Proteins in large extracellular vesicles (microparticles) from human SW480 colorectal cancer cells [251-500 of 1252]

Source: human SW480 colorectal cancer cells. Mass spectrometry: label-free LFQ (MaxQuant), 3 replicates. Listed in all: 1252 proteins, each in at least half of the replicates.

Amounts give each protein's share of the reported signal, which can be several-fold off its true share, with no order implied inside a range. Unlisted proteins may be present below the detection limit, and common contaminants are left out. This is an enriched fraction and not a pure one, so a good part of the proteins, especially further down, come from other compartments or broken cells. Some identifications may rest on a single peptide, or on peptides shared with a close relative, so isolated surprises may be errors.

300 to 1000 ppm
AARS1 – Alanine--tRNA ligase, cytoplasmic | usual location: cytoplasm and nucleus
ADGRE5 – Adhesion G protein-coupled receptor E5 | usual location: cell membrane and secreted
AFDN – Afadin | usual location: cell junction and adherens junction
ARRDC1 – Arrestin domain-containing protein 1 | usual location: cell membrane
ASS1 – Argininosuccinate synthase | usual location: cytoplasm and cytosol
B2M – Beta-2-microglobulin | usual location: secreted and cell surface
CAD – CAD protein
CAND1 – Cullin-associated NEDD8-dissociated protein 1 | usual location: cytoplasm and nucleus
CASK – Peripheral plasma membrane protein CASK | usual location: nucleus and cytoplasm
CBR1 – Carbonyl reductase [NADPH] 1 | usual location: cytoplasm
CCT7 – T-complex protein 1 subunit eta | usual location: cytoplasm
CD151 – CD151 antigen | usual location: cell membrane
CD59 – CD59 glycoprotein
CLDN3 – Claudin-3 | usual location: cell junction and tight junction
CLDN7 – Claudin
CNN2 – Calponin
CORO1B – Coronin-1B | usual location: cytoplasm and cytoskeleton
CSRP1 – Cysteine and glycine-rich protein 1 | usual location: nucleus
CSTB – Cystatin-B | usual location: cytoplasm and nucleus
CYRIB – CYFIP-related Rac1 interactor B | usual location: membrane and mitochondrion
DNM2 – Dynamin-2 | usual location: cytoplasm and cytoskeleton
EFHD2 – EF-hand domain-containing protein D2 | usual location: membrane raft
EFNB1 – Ephrin-B1 | usual location: cell membrane and membrane raft
FABP5 – Fatty acid-binding protein 5 | usual location: cytoplasm and nucleus
FDPS – Farnesyl pyrophosphate synthase | usual location: cytoplasm
GART – Trifunctional purine biosynthetic protein adenosine-3
GOT1 – Aspartate aminotransferase, cytoplasmic | usual location: cytoplasm
GRB2 – Growth factor receptor-bound protein 2 | usual location: nucleus and cytoplasm
GSTO1 – Glutathione S-transferase omega-1 | usual location: cytoplasm and cytosol
HLA-B – HLA class I histocompatibility antigen, B alpha chain | usual location: cell membrane and endoplasmic reticulum
HSPA4 – Heat shock 70 kDa protein 4 | usual location: cytoplasm
HSPA5 – Endoplasmic reticulum chaperone BiP | usual location: endoplasmic reticulum and melanosome
IMPDH2 – Inosine-5'-monophosphate dehydrogenase 2 | usual location: cytoplasm and nucleus
IPO5 – Importin-5 | usual location: cytoplasm and nucleus
IQGAP2 – Ras GTPase-activating-like protein IQGAP2
ITGA3 – Integrin alpha-3 | usual location: cell membrane and cell projection
JUP – Junction plakoglobin | usual location: cell junction and adherens junction
KPNB1 – Importin subunit beta-1 | usual location: cytoplasm and nucleus
LLGL2 – Lethal(2) giant larvae protein homolog 2
MARCKSL1 – MARCKS-related protein | usual location: cytoplasm and cytoskeleton
MTHFD1 – C-1-tetrahydrofolate synthase, cytoplasmic | usual location: cytoplasm
MYL12A – Myosin regulatory light chain 12A (Myosin regulatory light chain MRCL3, isoform CRA_b)
MYOF – Myoferlin | usual location: cell membrane and nucleus
NAMPT – Nicotinamide phosphoribosyltransferase | usual location: nucleus and cytoplasm
NPEPPS – Aminopeptidase (EC 3.4.11.-)
OLA1 – Obg-like ATPase 1
PACSIN2 – Protein kinase C and casein kinase substrate in neurons protein 2 | usual location: cytoplasm and cytoskeleton
PACSIN3 – Protein kinase C and casein kinase substrate in neurons protein 3 | usual location: cytoplasm and cell membrane
PCNA – Proliferating cell nuclear antigen | usual location: nucleus
PKP2 – Plakophilin-2 | usual location: nucleus and cell junction
PLS1 – Plastin-1 | usual location: cytoplasm and cell projection
PNP – Purine nucleoside phosphorylase | usual location: cytoplasm
PPP2R1A – Serine/threonine-protein phosphatase 2A 65 kDa regulatory subunit A alpha isoform | usual location: cytoplasm and nucleus
PRDX5 – Peroxiredoxin-5, mitochondrial | usual location: mitochondrion and cytoplasm
PYGL – Glycogen phosphorylase, liver form | usual location: cytoplasm and cytosol
RHOB – Rho-related GTP-binding protein RhoB | usual location: late endosome membrane and cell membrane
RPL10A – Large ribosomal subunit protein uL1 | usual location: cytoplasm
RPL4 – Large ribosomal subunit protein uL4 | usual location: cytoplasm
RPL6 – Large ribosomal subunit protein eL6 | usual location: cytoplasm and cytosol
RPL7 – Large ribosomal subunit protein uL30 | usual location: cytoplasm
RPLP0 – Large ribosomal subunit protein uL10 | usual location: nucleus and cytoplasm
RPS13 – Small ribosomal subunit protein uS15 | usual location: cytoplasm and nucleus
RPS16 – Small ribosomal subunit protein uS9 | usual location: cytoplasm and nucleus
RPS3A – Small ribosomal subunit protein eS1 | usual location: cytoplasm and nucleus
RPS4X – Small ribosomal subunit protein eS4, X isoform | usual location: cytoplasm and nucleus
RPS7 – Small ribosomal subunit protein eS7 | usual location: cytoplasm and cytoskeleton
RPS9 – Small ribosomal subunit protein uS4 | usual location: cytoplasm and nucleus
RPSA – 40S ribosomal protein SA
RUVBL1 – RuvB-like 1 | usual location: nucleus and nucleoplasm
S100A6 – Protein S100 (S100 calcium-binding protein)
SEPTIN2 – Septin-2 | usual location: cytoplasm and cytoskeleton
SEPTIN7 – Septin-7
SEPTIN9 – Septin-9 | usual location: cytoplasm and cytoskeleton
SLC16A1 – Monocarboxylate transporter 1 | usual location: cell membrane and basolateral cell membrane
SLC38A2 – Sodium-coupled neutral amino acid symporter 2 | usual location: cell membrane
SNAP23 – Synaptosomal-associated protein 23 | usual location: cell membrane and synapse
ST14 – Suppressor of tumorigenicity 14 protein | usual location: membrane
STIP1 – Stress-induced-phosphoprotein 1 | usual location: cytoplasm and nucleus
STXBP3 – Syntaxin-binding protein 3 | usual location: cytoplasm and cytosol
TCP1 – T-complex protein 1 subunit alpha | usual location: cytoplasm and cytosol
TJP1 – Tight junction protein ZO-1
TKT – Transketolase
TNIK – TRAF2 and NCK-interacting protein kinase | usual location: nucleus and cytoplasm
TUBB2B – Tubulin beta-2B chain | usual location: cytoplasm and cytoskeleton
TWF2 – Twinfilin-2 | usual location: cytoplasm and cytoskeleton
VASP – Vasodilator-stimulated phosphoprotein | usual location: cytoplasm and cytoskeleton
WARS1 – Tryptophan--tRNA ligase, cytoplasmic | usual location: cytoplasm
YWHAH – 14-3-3 protein eta

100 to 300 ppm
ADAM10 – Disintegrin and metalloproteinase domain-containing protein 10 | usual location: cell membrane and Golgi
AHCYL1 – S-adenosylhomocysteine hydrolase-like protein 1 | usual location: endoplasmic reticulum and cytoplasm
AHSA1 – Activator of 90 kDa heat shock protein ATPase homolog 1 | usual location: cytoplasm and cytosol
AKR1A1 – Aldo-keto reductase family 1 member A1 | usual location: cytoplasm and cytosol
ANXA11 – Annexin A11 | usual location: cytoplasm and melanosome
AP2B1 – AP-2 complex subunit beta | usual location: cell membrane and membrane
APRT – Adenine phosphoribosyltransferase | usual location: cytoplasm
ARPC1A – Actin-related protein 2/3 complex subunit 1A | usual location: cytoplasm and cytoskeleton
ATP1B1 – Sodium/potassium-transporting ATPase subunit beta-1 | usual location: cell membrane and apical cell membrane
ATP2B4 – Plasma membrane calcium-transporting ATPase 4 | usual location: cell membrane and cell projection
BAIAP2L1 – BAR/IMD domain-containing adapter protein 2-like 1 | usual location: cytoplasm and cytoskeleton
CACYBP – Calcyclin-binding protein | usual location: nucleus and cytoplasm
CALR – Calreticulin | usual location: endoplasmic reticulum and cytoplasm
CAPG – Macrophage-capping protein | usual location: nucleus and cytoplasm
CAPN1 – Calpain-1 catalytic subunit | usual location: cytoplasm and cell membrane
CAPN2 – Calpain-2 catalytic subunit | usual location: cytoplasm and cell membrane
CAPNS1 – Calpain small subunit 1 | usual location: cytoplasm and cell membrane
CD276 – CD276 antigen | usual location: membrane
CD46 – Membrane cofactor protein | usual location: cytoplasmic vesicle and secretory vesicle
CD63 – CD63 antigen
CD82 – CD82 antigen | usual location: cell membrane and cytoplasmic vesicle
CDH1 – Cadherin-1 | usual location: cell junction and adherens junction
CDK1 – Cyclin-dependent kinase 1 | usual location: nucleus and cytoplasm
CEACAM1 – Cell adhesion molecule CEACAM1 | usual location: cell membrane and lateral cell membrane
CPNE1 – Copine-1
CRK – Adapter molecule crk | usual location: cytoplasm and cell membrane
CTNNA2 – Catenin alpha-2 | usual location: cell membrane and cytoplasm
CYB5B – Cytochrome b5 type B | usual location: mitochondrion
DARS1 – Aspartate--tRNA ligase, cytoplasmic | usual location: cytoplasm and cytosol
DDX3X – ATP-dependent RNA helicase DDX3X
DLG3 – Discs, large homolog 3 (Neuroendocrine-dlg, Drosophila), isoform CRA_b (Disks large homolog 3)
DNAJA1 – DnaJ homolog subfamily A member 1 | usual location: membrane and cytoplasm
DYNC2H1 – Cytoplasmic dynein 2 heavy chain 1 | usual location: cytoplasm and cytoskeleton
EEF1A2 – Elongation factor 1-alpha 2 | usual location: endoplasmic reticulum
EEF1B2 – Elongation factor 1-beta
EEF1D – Elongation factor 1-delta
EIF2S3 – Eukaryotic translation initiation factor 2 subunit 3 | usual location: cytoplasm and cytosol
EPB41L5 – Band 4.1-like protein 5 | usual location: cytoplasm and cell junction
ERBIN – Erbin | usual location: cell junction and hemidesmosome
ESD – S-formylglutathione hydrolase | usual location: cytoplasm and cytoplasmic vesicle
FARP1 – FERM, RhoGEF and pleckstrin domain-containing protein 1
FKBP1A – Peptidyl-prolyl cis-trans isomerase FKBP1A | usual location: cytoplasm and cytosol
FLOT2 – Flotillin-2 (HCG1998851, isoform CRA_h)
FYN – Tyrosine-protein kinase Fyn | usual location: cytoplasm and nucleus
G6PD – Glucose-6-phosphate 1-dehydrogenase | usual location: cytoplasm and cytosol
GIPC1 – PDZ domain-containing protein GIPC1 | usual location: cytoplasm and membrane
GLO1 – Lactoylglutathione lyase
GLOD4 – Glyoxalase domain-containing protein 4 | usual location: mitochondrion
GNA11 – Guanine nucleotide-binding protein subunit alpha-11 | usual location: cell membrane and cytoplasm
GNG12 – Guanine nucleotide-binding protein G(I)/G(S)/G(O) subunit gamma-12 | usual location: cell membrane
GNPDA1 – Glucosamine-6-phosphate deaminase 1 | usual location: cytoplasm
HINT1 – Adenosine 5'-monophosphoramidase HINT1 | usual location: cytoplasm and nucleus
HNRNPA1 – Heterogeneous nuclear ribonucleoprotein A1
HNRNPK – Heterogeneous nuclear ribonucleoprotein K | usual location: cytoplasm and nucleus
HSP90AB2P – Putative heat shock protein HSP 90-beta 2 | usual location: cytoplasm
HSP90B1 – Endoplasmin | usual location: endoplasmic reticulum and sarcoplasmic reticulum lumen
IARS1 – Isoleucine--tRNA ligase, cytoplasmic | usual location: cytoplasm and cytosol
ILK – Scaffold protein ILK | usual location: cell junction and focal adhesion
IPO7 – Importin-7 | usual location: cytoplasm and nucleus
L1CAM – Neural cell adhesion molecule L1 | usual location: cell membrane and cell projection
LCK – Tyrosine-protein kinase Lck | usual location: cell membrane and cytoplasm
LTA4H – Leukotriene A-4 hydrolase | usual location: cytoplasm
MARCKS – Myristoylated alanine-rich C-kinase substrate | usual location: cell membrane and cytoplasm
MDH2 – Malate dehydrogenase, mitochondrial | usual location: mitochondrion
MELTF – Melanotransferrin | usual location: cell membrane
MISP – Mitotic interactor and substrate of PLK1 | usual location: cell junction and focal adhesion
MOB1A – MOB kinase activator 1A
MYO6 – Unconventional myosin-VI
NAP1L1 – Nucleosome assembly protein 1-like 1
NAPG – Gamma-soluble NSF attachment protein | usual location: membrane and Golgi
NRAS – GTPase NRas | usual location: cell membrane and Golgi
NUDT5 – ADP-sugar pyrophosphatase
P4HB – Protein disulfide-isomerase | usual location: endoplasmic reticulum and melanosome
PA2G4 – Proliferation-associated protein 2G4 | usual location: cytoplasm and nucleus
PABPC1 – Polyadenylate-binding protein 1 | usual location: cytoplasm and stress granule
PAFAH1B2 – Platelet-activating factor acetylhydrolase IB subunit alpha2 | usual location: cytoplasm
PAFAH1B3 – Platelet-activating factor acetylhydrolase IB subunit alpha1 | usual location: cytoplasm
PAK2 – Serine/threonine-protein kinase PAK 2 | usual location: cytoplasm and nucleus
PCBP2 – Poly(rC)-binding protein 2 | usual location: nucleus and cytoplasm
PCMT1 – Protein-L-isoaspartate O-methyltransferase (EC 2.1.1.77)
PDCD6 – Programmed cell death protein 6 | usual location: endoplasmic reticulum and cytoplasmic vesicle
PDIA3 – Protein disulfide-isomerase A3 | usual location: endoplasmic reticulum and melanosome
PDIA6 – Protein disulfide-isomerase A6 | usual location: endoplasmic reticulum and cell membrane
PDLIM4 – PDZ and LIM domain protein 4 | usual location: cytoplasm and cytoskeleton
PFKP – ATP-dependent 6-phosphofructokinase, platelet type | usual location: cytoplasm
PGLS – 6-phosphogluconolactonase | usual location: cytoplasm
PHGDH – D-3-phosphoglycerate dehydrogenase
PITPNB – Phosphatidylinositol transfer protein beta isoform | usual location: Golgi and endoplasmic reticulum
PLCB3 – 1-phosphatidylinositol 4,5-bisphosphate phosphodiesterase beta-3 | usual location: cytoplasm and membrane
PLEK2 – Pleckstrin-2 | usual location: cell projection and lamellipodium membrane
PLP2 – Proteolipid protein 2 | usual location: membrane
PLXNA1 – Plexin-A1 | usual location: cell membrane
PPIB – Peptidyl-prolyl cis-trans isomerase B | usual location: virion and endoplasmic reticulum
PPP2CA – Serine/threonine-protein phosphatase 2A catalytic subunit alpha isoform | usual location: cytoplasm and nucleus
PSMA1 – Proteasome subunit alpha type-1 | usual location: cytoplasm and nucleus
PSMA6 – Proteasome subunit alpha type (EC 3.4.25.1)
PSMA7 – Proteasome subunit alpha type-7 | usual location: cytoplasm and nucleus
PSMD2 – 26S proteasome non-ATPase regulatory subunit 2
PSME1 – Proteasome activator complex subunit 1
PTPRA – Receptor-type tyrosine-protein phosphatase alpha | usual location: cell membrane and cell junction
PTPRJ – Receptor-type tyrosine-protein phosphatase eta | usual location: cell membrane and cell projection
PYGB – Glycogen phosphorylase, brain form
RAB14 – Ras-related protein Rab-14 | usual location: recycling endosome and early endosome membrane
RAB1B – Ras-related protein Rab-1B | usual location: cytoplasm and membrane
RAB22A – Ras-related protein Rab-22A | usual location: endosome membrane and cell membrane
RAB35 – Ras-related protein Rab-35 | usual location: cell membrane and membrane
RACGAP1 – Rac GTPase-activating protein 1 | usual location: nucleus and cytoplasm
RANBP1 – Ran-specific GTPase-activating protein
RASA3 – Ras GTPase-activating protein 3 | usual location: cell membrane
RCN1 – Reticulocalbin-1 | usual location: endoplasmic reticulum
RHOG – Rho-related GTP-binding protein RhoG | usual location: cell membrane
RP2 – Protein XRP2 | usual location: cell membrane and cell projection
RPL10 – 60S ribosomal protein L10
RPL12 – Large ribosomal subunit protein uL11 | usual location: cytoplasm
RPL17 – 60S ribosomal protein L17
RPL18 – 60S ribosomal protein L18
RPL3 – Large ribosomal subunit protein uL3 | usual location: nucleus and nucleolus
RPL7A – Large ribosomal subunit protein eL8 | usual location: cytoplasm
RPS11 – Small ribosomal subunit protein uS17 | usual location: cytoplasm and nucleus
RPS18 – Small ribosomal subunit protein uS13 | usual location: cytoplasm
RPS2 – Small ribosomal subunit protein uS5 | usual location: cytoplasm and nucleus
RPS6 – Small ribosomal subunit protein eS6 | usual location: cytoplasm and nucleus
RPS8 – Small ribosomal subunit protein eS8 | usual location: cytoplasm and membrane
RRAS2 – Ras-related protein R-Ras2 | usual location: cell membrane and Golgi
RSU1 – Ras suppressor protein 1
RUVBL2 – RuvB-like 2 | usual location: nucleus and nucleoplasm
S100A13 – Protein S100-A13 | usual location: cytoplasm and secreted
S100A2 – Protein S100-A2
SARG – Specifically androgen-regulated gene protein | usual location: cytoplasm
SERPINB1 – Leukocyte elastase inhibitor | usual location: secreted and cytoplasm
SERPINB6 – Serpin B6 (Serpin peptidase inhibitor, clade B (Ovalbumin), member 6, isoform CRA_d)
SLC12A2 – Solute carrier family 12 member 2 | usual location: basolateral cell membrane
SLC44A1 – Choline transporter-like protein 1 | usual location: cell membrane and mitochondrion
SLC4A7 – Anion exchange protein
SND1 – Staphylococcal nuclease domain-containing protein 1 | usual location: cytoplasm and nucleus
SNX9 – Sorting nexin-9 | usual location: cytoplasmic vesicle membrane and cell membrane
SORD – Sorbitol dehydrogenase | usual location: mitochondrion and cell projection
SRGAP2 – SLIT-ROBO Rho GTPase-activating protein 2 (SRGAP2 protein)
ST13 – Hsc70-interacting protein | usual location: cytoplasm
STK26 – Serine/threonine-protein kinase 26 (cDNA FLJ90669 fis, clone PLACE1005519, moderately similar to Homo sapiens STE20-like kinase 3 (mst-3) mRNA)
STX3 – Syntaxin-3
STX4 – Syntaxin-4 | usual location: cell membrane and cell projection
STXBP1 – Syntaxin-binding protein 1 | usual location: cytoplasm and cytosol
SYNCRIP – Heterogeneous nuclear ribonucleoprotein Q | usual location: cytoplasm and microsome
TALDO1 – Transaldolase | usual location: nucleus and cytoplasm
TARS1 – Threonine--tRNA ligase 1, cytoplasmic | usual location: cytoplasm
TJP2 – Tight junction protein 2 | usual location: cell junction and adherens junction
TMOD3 – Tropomodulin-3 | usual location: cytoplasm and cytoskeleton
TPBG – Trophoblast glycoprotein | usual location: cell membrane
TUBB8 – Tubulin beta-8 chain | usual location: cytoplasm and cytoskeleton
TWF1 – Twinfilin-1 | usual location: cytoplasm and cytoskeleton
TXNDC17 – Thioredoxin domain-containing protein 17 | usual location: cytoplasm
UBE2K – Ubiquitin-conjugating enzyme E2 K | usual location: cytoplasm
UBE2L3 – Ubiquitin-conjugating enzyme E2 L3 | usual location: nucleus and cytoplasm
UBE2N – Ubiquitin-conjugating enzyme E2 N | usual location: nucleus and cytoplasm
VDAC1 – Non-selective voltage-gated ion channel VDAC1 | usual location: mitochondrion and cell membrane
VPS35 – Vacuolar protein sorting-associated protein 35 | usual location: cytoplasm and membrane
VSNL1 – Visinin-like protein 1
WASF2 – Actin-binding protein WASF2 | usual location: cytoplasm and cytoskeleton
XPO1 – Exportin-1 | usual location: cytoplasm and nucleus
YKT6 – Synaptobrevin homolog YKT6 | usual location: cytoplasm and cytosol
ZDHHC5 – Palmitoyltransferase ZDHHC5 | usual location: cell membrane and synapse